Title: Sus scrofa Vinculin (VCL) [P26234]

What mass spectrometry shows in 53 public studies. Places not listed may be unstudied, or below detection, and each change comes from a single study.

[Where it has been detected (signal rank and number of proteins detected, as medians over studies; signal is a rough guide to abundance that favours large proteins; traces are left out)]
* lung lower lobe — no. 20 of 3200 (1 study)
* lung upper lobe — no. 24 of 2900 (1 study)
* left atrium — no. 33 of 5200 (1 study)
* lung — no. 34 of 4200 (2 studies, 22 to 46)
* right atrium — no. 39 of 5200 (1 study)
* anterior pituitary cells — no. 44 of 6400 (1 study)
* lung — no. 41 of 4600 (1 study)
* left ventricle — no. 43 of 5000 (1 study)
* endometrium — no. 52 of 5100 (1 study)
* right ventricle — no. 55 of 5000 (1 study)
* small intestine submucosa — no. 29 of 1300 (1 study)
* artery — no. 44 of 2100 (1 study)
* jejunum (Sus scrofa domesticus with Porcine epidemic diarrhea virus) — no. 42 of 1300 (1 study)
* jejunum — no. 47 of 1300 (1 study)
* kidney — no. 75 of 3300 (1 study)
* heart — no. 50 of 1400 (1 study)
* airway leukocytes — no. 74 of 2400 (1 study)
* heart — no. 81 of 1700 (3 studies, 71 to 220)
* Sertoli cells — no. 18 of 59 (1 study)
* glomerulus — no. 93 of 1400 (1 study)
* peripheral blood mononuclear cells — no. 140 of 2800 (1 study)
* vocal fold — no. 110 of 1600 (1 study)
* WSL-R cells — no. 61 of 390 (1 study)
* breast — no. 150 of 2200 (1 study)
* heart left ventricle — no. 160 of 2400 (2 studies, 79 to 240)
* longissimus dorsi muscle — no. 240 of 5100 (1 study)
* muscle satellite cells — no. 180 of 2700 (1 study)
* triceps brachii muscle — no. 120 of 950 (1 study)
* skeletal muscle (thigh) — no. 160 of 1700 (1 study)
* skeletal muscle (upper arm) — no. 160 of 1600 (1 study)
* WSL cells — no. 230 of 3300 (2 studies, 200 to 270)
* skeletal muscle — no. 170 of 1800 (4 studies, 130 to 370)
* pancreas — no. 330 of 6500 (2 studies, 220 to 450)
* blood plasma — no. 130 of 1000 (1 study)
* biceps femoris muscle — no. 130 of 910 (1 study)
* granulosa cells — no. 320 of 3700 (2 studies, 11 to 640)
* pancreatic ductal organoids — no. 520 of 8300 (1 study)
* cecum — no. 340 of 3500 (1 study)
* distal colon — no. 330 of 3200 (1 study)
* adenohypophysis — no. 320 of 2600 (1 study)
* pituitary gland — no. 510 of 6400 (1 study)
* fermented sausage (Sus scrofa with Lactococcus lactis) — no. 280 of 1900 (1 study)
* monocyte-derived macrophages — no. 85 of 170 (1 study)
* monocyte-derived macrophages (Sus scrofa with Suid alphaherpesvirus 1) — no. 95 of 200 (1 study)
* liver — no. 430 of 3700 (2 studies, 360 to 510)
* proximal colon — no. 440 of 3500 (1 study)
* cerebral cortex — no. 510 of 4600 (1 study)
* monocyte-derived macrophages (Sus scrofa with African swine fever virus) — no. 130 of 270 (1 study)
* duodenum — no. 470 of 3500 (1 study)
* maxillary alveolar bone — no. 170 of 430 (1 study)
* liver — no. 340 of 1500 (1 study)
* stomach pylorus — no. 510 of 3000 (1 study)
* mandibular alveolar bone — no. 190 of 400 (1 study)
* skeletal muscle — no. 290 of 780 (1 study)
* caudate nucleus — no. 800 of 5100 (1 study)
* stomach fundus — no. 570 of 2400 (1 study)
* ileum — no. 670 of 3300 (1 study)
* bladder urothelium — no. 300 of 490 (1 study)
* jejunum — no. 1200 of 3500 (1 study)
* oocytes — no. 960 of 1700 (1 study)

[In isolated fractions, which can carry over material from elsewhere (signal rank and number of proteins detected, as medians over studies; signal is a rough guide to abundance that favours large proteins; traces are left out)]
* artery, decellularized extracellular matrix — no. 48 of 2400 (1 study)
* heart, extracellular matrix — no. 62 of 530 (1 study)
* gastric parietal cells, stimulation-associated vesicles — no. 190 of 2400 (1 study)
* blood serum, depleted of abundant proteins — no. 78 of 390 (1 study)
* small intestine, decellularized extracellular matrix — no. 110 of 730 (1 study)
* gastric parietal cells, tubulovesicles — no. 200 of 2400 (1 study)
* stomach, decellularized extracellular matrix — no. 71 of 310 (1 study)
* stomach, extracellular matrix — no. 98 of 560 (1 study)
* blood plasma, depleted of abundant proteins — no. 170 of 1100 (1 study)
* breast, decellularized extracellular matrix — no. 240 of 1300 (1 study)
* seminal plasma, extracellular vesicles — no. 300 of 1700 (2 studies, 280 to 310)
* kidney, cytosol — no. 330 of 1600 (1 study)

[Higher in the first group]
* satellite cells isolated from skeletal muscle of 3-day-old pigs and expanded in culture; differentiated vs proliferating, DMD: 2.1× (n=4)
* saliva of weaned male Large White piglets; meningitis caused by Streptococcus suis vs healthy: 1.6× (n=10)